**Protein abundance in uninfected human THP-1 monocytic cells [1-284 of 5125]**

THP-1 is a human acute monocytic leukaemia cell line that is widely used as a model for monocytes and macrophages. These cells were mock-infected and harvested after 24 h as the uninfected reference for a Semliki Forest virus infection experiment.

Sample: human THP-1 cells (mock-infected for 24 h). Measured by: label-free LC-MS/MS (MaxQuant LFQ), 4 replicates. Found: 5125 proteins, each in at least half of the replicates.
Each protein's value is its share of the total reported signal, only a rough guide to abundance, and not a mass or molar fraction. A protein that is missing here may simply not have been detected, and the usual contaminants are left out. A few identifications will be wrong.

Rank,Gene name,Name,Share (%)
1,ACTG1,"Actin, cytoplasmic 2",2.3
2,CAP1,Adenylyl cyclase-associated protein 1,1.7
3,EEF1A1/EEF1A1P5,Elongation factor 1-alpha 1,1
4,HSP90AB1,Heat shock protein HSP 90-beta,1
5,HSPA8,Heat shock cognate 71 kDa protein,0.87
6,ALDOA,Fructose-bisphosphate aldolase A,0.85
7,ENO1,Alpha-enolase,0.77
8,H4C1,Histone H4,0.76
9,MYH9,Myosin-9,0.74
10,EEF2,Elongation factor 2,0.73
11,TUBB4B,Tubulin beta-4B chain,0.71
12,GAPDH,Glyceraldehyde-3-phosphate dehydrogenase,0.64
13,TUBA1B,Tubulin alpha-1B chain,0.58
14,HSPD1,"60 kDa heat shock protein, mitochondrial",0.54
15,PFN1,Profilin-1,0.47
16,H3C1/H3-4/H3-5,Histone H3.1,0.46
17,AHNAK,Neuroblast differentiation-associated protein AHNAK,0.46
18,FASN,Fatty acid synthase,0.45
19,CA2,Carbonic anhydrase 2,0.45
20,GSN,Gelsolin,0.43
21,LCP1,Plastin-2,0.43
22,PGK1,Phosphoglycerate kinase 1,0.43
23,P4HB,Protein disulfide-isomerase,0.43
24,CLIC1,Chloride intracellular channel protein 1,0.43
25,H2BC21/H2BC3/H2BC17/…,Histone H2B type 2-E,0.41
26,HNRNPK,Heterogeneous nuclear ribonucleoprotein K,0.41
27,PRKDC,DNA-dependent protein kinase catalytic subunit,0.39
28,HNRNPA2B1,Heterogeneous nuclear ribonucleoproteins A2/B1,0.38
29,HNRNPU,Heterogeneous nuclear ribonucleoprotein U,0.38
30,LMNA,Prelamin-A/C,0.37
31,CLTC,Clathrin heavy chain 1,0.37
32,PPIA,Peptidyl-prolyl cis-trans isomerase A,0.36
33,LDHA,L-lactate dehydrogenase A chain,0.36
34,HSP90AA1,Heat shock protein HSP 90-alpha,0.36
35,CFL1,Cofilin-1,0.35
36,ATP5F1B,"ATP synthase F(1) complex subunit beta, mitochondrial",0.35
37,PKM,Pyruvate kinase PKM,0.35
38,MSN,Moesin,0.35
39,ACTN4,Alpha-actinin-4,0.32
40,NPM1,Nucleophosmin,0.32
41,HSPA9,"Stress-70 protein, mitochondrial",0.31
42,ATP5F1A,"ATP synthase F(1) complex subunit alpha, mitochondrial",0.31
43,VIM,Vimentin,0.31
44,RPS27A,Ubiquitin-ribosomal protein eS31 fusion protein,0.29
45,YWHAE,14-3-3 protein epsilon,0.29
46,CAT,Catalase,0.28
47,CCT8,T-complex protein 1 subunit theta,0.28
48,LMNB1,Lamin-B1,0.27
49,PRDX1,Peroxiredoxin-1,0.27
50,HNRNPA1,Heterogeneous nuclear ribonucleoprotein A1,0.27
51,EIF4A1,Eukaryotic initiation factor 4A-I,0.26
52,CCT5,T-complex protein 1 subunit epsilon,0.26
53,MDH2,"Malate dehydrogenase, mitochondrial",0.26
54,HNRNPM,Heterogeneous nuclear ribonucleoprotein M,0.26
55,HSPA5,Endoplasmic reticulum chaperone BiP,0.26
56,PDIA3,Protein disulfide-isomerase A3,0.26
57,H2AX/H2AC1,Histone H2AX,0.25
58,LGALS1,Galectin-1,0.25
59,XRCC5,X-ray repair cross-complementing protein 5,0.24
60,TLN1,Talin-1,0.24
61,TCP1,T-complex protein 1 subunit alpha,0.24
62,NCL,Nucleolin,0.24
63,VCP,Transitional endoplasmic reticulum ATPase,0.23
64,RPL4,Large ribosomal subunit protein uL4,0.23
65,NME2,Nucleoside diphosphate kinase B,0.23
66,CCT3,T-complex protein 1 subunit gamma,0.23
67,LRPPRC,"Leucine-rich PPR motif-containing protein, mitochondrial",0.23
68,TPI1,Triosephosphate isomerase,0.23
69,RPL7A,Large ribosomal subunit protein eL8,0.23
70,CCT2,T-complex protein 1 subunit beta,0.22
71,TAGLN2,Transgelin-2,0.22
72,CTPS1,CTP synthase 1,0.22
73,IQGAP1,Ras GTPase-activating-like protein IQGAP1,0.22
74,RPL7,Large ribosomal subunit protein uL30,0.21
75,CORO1A,Coronin-1A,0.21
76,TPM3,Tropomyosin alpha-3 chain,0.21
77,PGAM1,Phosphoglycerate mutase 1,0.21
78,H1-5,Histone H1.5,0.2
79,XRCC6,X-ray repair cross-complementing protein 6,0.2
80,RPL6,Large ribosomal subunit protein eL6,0.2
81,CCT4,T-complex protein 1 subunit delta,0.2
82,RPS8,Small ribosomal subunit protein eS8,0.2
83,HSP90B1,Endoplasmin,0.2
84,HSPB1,Heat shock protein beta-1,0.2
85,HNRNPH1,Heterogeneous nuclear ribonucleoprotein H,0.19
86,RPS3A,Small ribosomal subunit protein eS1,0.19
87,SLC25A6,ADP/ATP translocase 3,0.19
88,RPS4X,"Small ribosomal subunit protein eS4, X isoform",0.19
89,RPS11,Small ribosomal subunit protein uS17,0.19
90,TKT,Transketolase,0.19
91,CCT6A,T-complex protein 1 subunit zeta,0.19
92,SFPQ,"Splicing factor, proline- and glutamine-rich",0.19
93,GDI2,Rab GDP dissociation inhibitor beta,0.19
94,CALR,Calreticulin,0.19
95,GPI,Glucose-6-phosphate isomerase,0.19
96,LDHB,L-lactate dehydrogenase B chain,0.18
97,CCT7,T-complex protein 1 subunit eta,0.18
98,RNH1,Ribonuclease inhibitor,0.18
99,RPS9,Small ribosomal subunit protein uS4,0.18
100,RPS3,Small ribosomal subunit protein uS3,0.18
101,DHX9,ATP-dependent RNA helicase A,0.18
102,TUBB,Tubulin beta chain,0.18
103,EPRS1,Bifunctional glutamate/proline--tRNA ligase,0.18
104,PTBP1,Polypyrimidine tract-binding protein 1,0.18
105,EEF1G,Elongation factor 1-gamma,0.18
106,PABPC1,Polyadenylate-binding protein 1,0.17
107,RPSA,Small ribosomal subunit protein uS2,0.17
108,HSPA4,Heat shock 70 kDa protein 4,0.17
109,KPNB1,Importin subunit beta-1,0.17
110,PARK7,Parkinson disease protein 7,0.17
111,TRIM28,Transcription intermediary factor 1-beta,0.17
112,GANAB,Neutral alpha-glucosidase AB,0.17
113,PARP1,Poly [ADP-ribose] polymerase 1,0.17
114,YBX1,Y-box-binding protein 1,0.17
115,TARS1,"Threonine--tRNA ligase 1, cytoplasmic",0.17
116,PHGDH,D-3-phosphoglycerate dehydrogenase,0.16
117,SAMHD1,Deoxynucleoside triphosphate triphosphohydrolase SAMHD1,0.16
118,ACLY,ATP-citrate synthase,0.16
119,RPS16,Small ribosomal subunit protein uS9,0.16
120,PCBP1,Poly(rC)-binding protein 1,0.16
121,EEF1D,Elongation factor 1-delta,0.16
122,H1-2,Histone H1.2,0.16
123,RPL3,Large ribosomal subunit protein uL3,0.16
124,DDX5,Probable ATP-dependent RNA helicase DDX5,0.16
125,PNP,Purine nucleoside phosphorylase,0.16
126,GLO1,Lactoylglutathione lyase,0.16
127,DYNC1H1,Cytoplasmic dynein 1 heavy chain 1,0.15
128,PGD,"6-phosphogluconate dehydrogenase, decarboxylating",0.15
129,TUFM,"Elongation factor Tu, mitochondrial",0.15
130,RPL18,Large ribosomal subunit protein eL18,0.15
131,ANXA2/ANXA2P2,Annexin A2,0.15
132,RPS2,Small ribosomal subunit protein uS5,0.15
133,PA2G4,Proliferation-associated protein 2G4,0.15
134,HNRNPC,Heterogeneous nuclear ribonucleoproteins C1/C2,0.15
135,ACTR3,Actin-related protein 3,0.15
136,RPS18,Small ribosomal subunit protein uS13,0.15
137,EIF5A/EIF5AL1/EIF5A2,Eukaryotic translation initiation factor 5A-1,0.15
138,ILF3,Interleukin enhancer-binding factor 3,0.15
139,MATR3,Matrin-3,0.15
140,VARS1,Valine--tRNA ligase,0.15
141,UBA1,Ubiquitin-like modifier-activating enzyme 1,0.15
142,ARPC2,Actin-related protein 2/3 complex subunit 2,0.15
143,CANX,Calnexin,0.14
144,STIP1,Stress-induced-phosphoprotein 1,0.14
145,HNRNPL,Heterogeneous nuclear ribonucleoprotein L,0.14
146,SYNCRIP,Heterogeneous nuclear ribonucleoprotein Q,0.14
147,ANXA6,Annexin A6,0.14
148,RACK1,Small ribosomal subunit protein RACK1,0.14
149,YWHAZ,14-3-3 protein zeta/delta,0.14
150,DDX39B,Spliceosome RNA helicase DDX39B,0.14
151,TALDO1,Transaldolase,0.14
152,NASP,Nuclear autoantigenic sperm protein,0.14
153,ACTN1,Alpha-actinin-1,0.14
154,RAN,GTP-binding nuclear protein Ran,0.14
155,RPLP0/RPLP0P6,Large ribosomal subunit protein uL10,0.14
156,HNRNPD,Heterogeneous nuclear ribonucleoprotein D0,0.14
157,SERBP1,SERPINE1 mRNA-binding protein 1,0.13
158,MTHFD1,"C-1-tetrahydrofolate synthase, cytoplasmic",0.13
159,IDH2,"Isocitrate dehydrogenase [NADP], mitochondrial",0.13
160,RPS7,Small ribosomal subunit protein eS7,0.13
161,HMGB1/HMGB1P1,High mobility group protein B1,0.13
162,TMSB4X,Thymosin beta-4,0.13
163,EIF3A,Eukaryotic translation initiation factor 3 subunit A,0.13
164,TXN,Thioredoxin,0.13
165,ANXA1,Annexin A1,0.13
166,PPP2R1A,Serine/threonine-protein phosphatase 2A 65 kDa regulatory subunit A alpha isoform,0.13
167,MDH1,"Malate dehydrogenase, cytoplasmic",0.13
168,MACROH2A1,Core histone macro-H2A.1,0.13
169,VDAC1,Non-selective voltage-gated ion channel VDAC1,0.12
170,PRDX6,Peroxiredoxin-6,0.12
171,HSPE1,"10 kDa heat shock protein, mitochondrial",0.12
172,HADHA,"Trifunctional enzyme subunit alpha, mitochondrial",0.12
173,CAPZA1,F-actin-capping protein subunit alpha-1,0.12
174,RPS5,Small ribosomal subunit protein uS7,0.12
175,ACTR2,Actin-related protein 2,0.12
176,H2AC20/H2AC18,Histone H2A type 2-C,0.12
177,CAPZB,F-actin-capping protein subunit beta,0.12
178,NNT,"NAD(P) transhydrogenase, mitochondrial",0.12
179,PPT1,Palmitoyl-protein thioesterase 1,0.12
180,AK2,"Adenylate kinase 2, mitochondrial",0.12
181,ANXA5,Annexin A5,0.12
182,RPS13,Small ribosomal subunit protein uS15,0.12
183,MCM3,DNA replication licensing factor MCM3,0.12
184,WDR1,WD repeat-containing protein 1,0.12
185,RPL5,Large ribosomal subunit protein uL18,0.12
186,DDX21,Nucleolar RNA helicase 2,0.12
187,RPLP2,Large ribosomal subunit protein P2,0.12
188,IMPDH2,Inosine-5'-monophosphate dehydrogenase 2,0.12
189,RPS20,Small ribosomal subunit protein uS10,0.11
190,RPL8,Large ribosomal subunit protein uL2,0.11
191,NONO,Non-POU domain-containing octamer-binding protein,0.11
192,HSPH1,Heat shock protein 105 kDa,0.11
193,RPL27,Large ribosomal subunit protein eL27,0.11
194,ARPC1B,Actin-related protein 2/3 complex subunit 1B,0.11
195,CALM3/CALM2/CALM1,Calmodulin-3,0.11
196,RPS19,Small ribosomal subunit protein eS19,0.11
197,YWHAB,14-3-3 protein beta/alpha,0.11
198,ARHGDIB,Rho GDP-dissociation inhibitor 2,0.11
199,ANXA4,Annexin A4,0.11
200,ACTC1/ACTA2/ACTG2/…,"Actin, alpha cardiac muscle 1",0.11
201,PCBP2,Poly(rC)-binding protein 2,0.11
202,CES1,Liver carboxylesterase 1,0.11
203,COPA,Coatomer subunit alpha,0.11
204,AHCY,Adenosylhomocysteinase,0.11
205,DDX3X,ATP-dependent RNA helicase DDX3X,0.11
206,RPL10/RPL10L,Large ribosomal subunit protein uL16,0.11
207,PLEC,Plectin,0.1
208,RPS12,Small ribosomal subunit protein eS12,0.1
209,EIF4G1,Eukaryotic translation initiation factor 4 gamma 1,0.1
210,GSTP1,Glutathione S-transferase P,0.1
211,PSMA5,Proteasome subunit alpha type-5,0.1
212,ATIC,Bifunctional purine biosynthesis protein ATIC,0.1
213,KHSRP,Far upstream element-binding protein 2,0.1
214,PABPC4,Polyadenylate-binding protein 4,0.1
215,RPS25,Small ribosomal subunit protein eS25,0.1
216,MYL6,Myosin light polypeptide 6,0.1
217,PSME1,Proteasome activator complex subunit 1,0.098
218,MCM4,DNA replication licensing factor MCM4,0.098
219,PPIB,Peptidyl-prolyl cis-trans isomerase B,0.098
220,S100A6,Protein S100-A6,0.098
221,H2AZ2/H2AZ1,Histone H2A.V,0.097
222,MCM6,DNA replication licensing factor MCM6,0.097
223,HNRNPA3,Heterogeneous nuclear ribonucleoprotein A3,0.097
224,RBMX,"RNA-binding motif protein, X chromosome",0.095
225,FABP5,Fatty acid-binding protein 5,0.094
226,CSE1L,Exportin-2,0.094
227,EEF1B2,Elongation factor 1-beta,0.094
228,RPL13,Large ribosomal subunit protein eL13,0.094
229,APEX1,DNA repair nuclease/redox regulator APEX1,0.094
230,RPL9,Large ribosomal subunit protein uL6,0.094
231,HNRNPA0,Heterogeneous nuclear ribonucleoprotein A0,0.093
232,ZMPSTE24,CAAX prenyl protease 1 homolog,0.093
233,PRDX3,"Thioredoxin-dependent peroxide reductase, mitochondrial",0.093
234,HCLS1,Hematopoietic lineage cell-specific protein,0.093
235,S100A4,Protein S100-A4,0.093
236,SNRNP200,U5 small nuclear ribonucleoprotein 200 kDa helicase,0.092
237,MCM5,DNA replication licensing factor MCM5,0.092
238,YARS1,"Tyrosine--tRNA ligase, cytoplasmic",0.092
239,SDHA,"Succinate dehydrogenase [ubiquinone] flavoprotein subunit, mitochondrial",0.091
240,OLA1,Obg-like ATPase 1,0.091
241,RPN1,Dolichyl-diphosphooligosaccharide--protein glycosyltransferase subunit 1,0.09
242,SF3B1,Splicing factor 3B subunit 1,0.09
243,SET,Protein SET,0.09
244,G3BP1,Ras GTPase-activating protein-binding protein 1,0.09
245,PDCD6IP,Programmed cell death 6-interacting protein,0.089
246,IARS1,"Isoleucine--tRNA ligase, cytoplasmic",0.089
247,CACYBP,Calcyclin-binding protein,0.089
248,PRPF8,Pre-mRNA-processing-splicing factor 8,0.088
249,SND1,Staphylococcal nuclease domain-containing protein 1,0.088
250,HMGB2,High mobility group protein B2,0.088
251,CSDE1,Cold shock domain-containing protein E1,0.088
252,RPL10A,Large ribosomal subunit protein uL1,0.088
253,CAPG,Macrophage-capping protein,0.086
254,GNAI2,Guanine nucleotide-binding protein G(i) subunit alpha-2,0.086
255,MCM7,DNA replication licensing factor MCM7,0.086
256,SHMT2,"Serine hydroxymethyltransferase, mitochondrial",0.085
257,RPS14,Small ribosomal subunit protein uS11,0.085
258,PDIA6,Protein disulfide-isomerase A6,0.084
259,HYOU1,Hypoxia up-regulated protein 1,0.084
260,MCM2,DNA replication licensing factor MCM2,0.083
261,DARS1,"Aspartate--tRNA ligase, cytoplasmic",0.083
262,RPL26,Large ribosomal subunit protein uL24,0.083
263,SUB1,Activated RNA polymerase II transcriptional coactivator p15,0.082
264,RPS6,Small ribosomal subunit protein eS6,0.082
265,RPL14,Large ribosomal subunit protein eL14,0.082
266,DIAPH1,Protein diaphanous homolog 1,0.081
267,RPL17,Large ribosomal subunit protein uL22,0.081
268,PRKCSH,Glucosidase 2 subunit beta,0.081
269,RPS15A,Small ribosomal subunit protein uS8,0.081
270,RPL13A,Large ribosomal subunit protein uL13,0.08
271,FLNB,Filamin-B,0.08
272,XPO1,Exportin-1,0.08
273,LARS1,"Leucine--tRNA ligase, cytoplasmic",0.08
274,FUS,RNA-binding protein FUS,0.08
275,CS,"Citrate synthase, mitochondrial",0.08
276,RPL12,Large ribosomal subunit protein uL11,0.079
277,EIF2S3/EIF2S3B,Eukaryotic translation initiation factor 2 subunit 3,0.079
278,PDIA4,Protein disulfide-isomerase A4,0.078
279,RPL23A,Large ribosomal subunit protein uL23,0.078
280,PSME2,Proteasome activator complex subunit 2,0.078
281,EZR,Ezrin,0.077
282,RBBP7,Histone-binding protein RBBP7,0.077
283,PTMA,Prothymosin alpha,0.077
284,RPL23,Large ribosomal subunit protein uL14,0.077

Cytoskeletal proteins, glycolytic enzymes, chaperones and translation factors dominate the list, as in most cultured cells. The leukocyte actin-bundling protein plastin-2 (LCP1) ranks high, in keeping with the haematopoietic origin of the cells.